Mus musculus Chymase (Cma1)

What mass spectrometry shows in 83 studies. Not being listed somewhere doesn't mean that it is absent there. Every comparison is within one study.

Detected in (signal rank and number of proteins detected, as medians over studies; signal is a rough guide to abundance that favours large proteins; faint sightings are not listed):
• peritoneal mast cells  no. 2 of 4700 (1 study)
• mast cells  no. 36 of 6600 (1 study)
• back skin dermis  no. 25 of 1900 (1 study)
• peritoneal exudate cells  no. 42 of 4700 (1 study)
• ear dermis  no. 44 of 2000 (1 study)
• forepaw  no. 130 of 3500 (1 study)
• back skin  no. 200 of 3600 (1 study)
• tendon  no. 300 of 3600 (1 study)
• sciatic nerve  no. 500 of 7000 (3 studies, 420 to 2100)
• peritoneal macrophages  no. 570 of 6800 (1 study)
• thoracic aorta  no. 710 of 7900 (1 study)
• subcutaneous white adipose tissue  no. 660 of 6100 (3 studies, 380 to 1100)
• dorsal root ganglion  no. 810 of 8800 (2 studies, 790 to 820)
• adipose tissue  no. 700 of 6500 (1 study)
• orthotopic ovarian tumor  no. 300 of 930 (1 study)
• paw skin  no. 830 of 6900 (2 studies, 430 to 1200)
• aortic root  no. 600 of 2400 (1 study)
• ovary  no. 990 of 5900 (1 study)
• lacrimal gland  no. 530 of 1500 (1 study)
• extensor digitorum longus muscle  no. 820 of 3400 (2 studies, 780 to 870)
• muscle-tendon junction  no. 850 of 3400 (1 study)
• trachea  no. 530 of 1300 (1 study)
• soleus muscle  no. 990 of 4200 (7 studies, 820 to 2000)
• flexor digitorum brevis muscle  no. 640 of 1700 (1 study)
• dorsal root ganglion macrophages  no. 790 of 1900 (1 study)
• epididymal white adipose tissue  no. 1400 of 5500 (4 studies, 1000 to 1800)
• gastrocnemius muscle  no. 1100 of 3100 (6 studies, 830 to 3300)
• colon (Mus musculus with Citrobacter rodentium)  no. 1500 of 4700 (1 study)
• quadriceps muscle  no. 1700 of 4700 (2 studies, 1200 to 2200)
• triceps brachii muscle  no. 1100 of 2000 (1 study)
• skeletal muscle  no. 1500 of 3500 (8 studies, middle half 1200 to 1900)
• aorta  no. 1700 of 4000 (4 studies, 740 to 2300)
• prostate  no. 1500 of 3100 (2 studies, 1100 to 2000)
• skin  no. 2100 of 5400 (2 studies, 300 to 4000)
• heart left ventricle  no. 2200 of 5100 (1 study)
• gonadal white adipocytes  no. 2700 of 7600 (1 study)
• muscle  no. 1900 of 3500 (1 study)
• colon  no. 1800 of 3300 (2 studies, 1800 to 1900)
• tibialis anterior muscle  no. 1600 of 2400 (2 studies, 1300 to 1900)
• stomach  no. 2800 of 7400 (2 studies)
• brown adipose tissue  no. 2300 of 4700 (5 studies, 930 to 3200)
• right ventricle  no. 2400 of 4800 (2 studies, 1900 to 2900)
• gastric epithelial cells  no. 2400 of 4400 (1 study)
• gonadal adipose tissue  no. 3100 of 6400 (1 study)
• sublingual gland  no. 2400 of 3900 (1 study)
• left ventricle  no. 2900 of 4800 (3 studies, 2500 to 3100)
• subcutaneous adipose tissue  no. 3300 of 6200 (2 studies, 880 to 5800)
• forebrain  no. 4100 of 7600 (1 study)
• cortical GFP-negative cells  no. 3200 of 4700 (1 study)
• spleen  no. 4000 of 6600 (3 studies, 3000 to 4500)
• pancreas  no. 4300 of 7400 (2 studies, 4300 to 4400)
• visceral adipose tissue  no. 4200 of 6300 (2 studies, 2500 to 6000)
• CD8+ T cells  no. 5100 of 7700 (1 study)

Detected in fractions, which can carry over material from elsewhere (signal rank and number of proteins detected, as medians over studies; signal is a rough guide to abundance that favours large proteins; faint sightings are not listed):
• mast cells, secretome  no. 7 of 340 (1 study)
• mast cell intracellular traps, secretome  no. 12 of 440 (1 study)
• sciatic nerve, myelin  no. 150 of 1000 (1 study)
• pancreas, peptide fraction (molecular weight cut-off filtrate)  no. 110 of 470 (1 study)
• prostate dorsolateral lobe, extracellular matrix  no. 200 of 1200 (1 study)
• heart, decellularized extracellular matrix  no. 580 of 2600 (1 study)
• pancreas, soluble fraction  no. 1200 of 4000 (1 study)

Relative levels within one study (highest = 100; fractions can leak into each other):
• tendon 100, muscle-tendon junction 22, skeletal muscle 10
• subcutaneous white adipose tissue 100, stomach 27, skeletal muscle 26, gonadal adipose tissue 24, down to spleen 17
• sciatic nerve 100, paw skin 82, dorsal root ganglion 49

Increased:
• LPS + IL-4 stimulation vs naive [primary B cells from mouse lymph nodes, activated in culture]: quantified only in LPS + IL-4 (n=3)
• anti-CD40 (40 h) vs naive [B cells purified from lymph nodes of adult C57BL/6 mice]: 6.6× (n=3)
• anti-CD40 + IL-4 (40 h) vs naive [B cells purified from lymph nodes of adult C57BL/6 mice]: 5.3× (n=3)
• COX10 knockout vs wild type [gastrocnemius muscle of adult male mice]: 2.3× (n=3)
• IgE and IL-4 vs untreated [cultured primary mouse mast cells]: 2.4× (n=4)
• 14-week-old vs 4-week-old females [sciatic nerve of C57BL/6J mice]: 4.6× (n=3)
• old vs young [back skin of mice]: 3.1× (n=4)

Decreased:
• Emc3 knockout vs floxed control [brown adipose tissue of mice]: 6× (n=3)
• Tfam knockout vs control [Percoll-purified mitochondria from hearts of mice]: 3.3× (n=2)
• Lrpprc knockout vs control [Percoll-purified mitochondria from hearts of mice]: 2.1× (n=3)
• Lrpprc knockout vs control at 7 weeks of age [Percoll-purified mitochondria from hearts of mice]: 2.1× (n=4)
• wild-type Citrobacter rodentium infection vs uninfected [intestinal epithelial cells isolated from the colon of mice]: 1.5× (n=2)
• IgE and IL-33 vs untreated [cultured primary mouse mast cells]: 3.1× (n=4)
• IL-4 and IL-33 vs untreated [cultured primary mouse mast cells]: 1.7× (n=4)
• cold (5 °C) vs thermoneutral (30 °C), 3 weeks [subcutaneous white adipose tissue of male C57BL/6J mice]: 1.7× (n=5)

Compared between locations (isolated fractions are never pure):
• dorsal spinal cord vs dorsal root ganglia [Mus musculus]: quantified only in DRG (n=6)
• kidney vs liver, ZT4 [Mus musculus nuclear extract]: quantified only in Kidney ZT4 (n=3)
• sorted mast cells vs total peritoneal exudate cells [Mus musculus]: 39× higher (n=6)
• tendon vs central muscle [soleus muscle of mice, dissected into parts]: 10× higher (n=4)
• tendon vs muscle-tendon junction [soleus muscle of mice, dissected into parts]: 4.2× higher (n=4)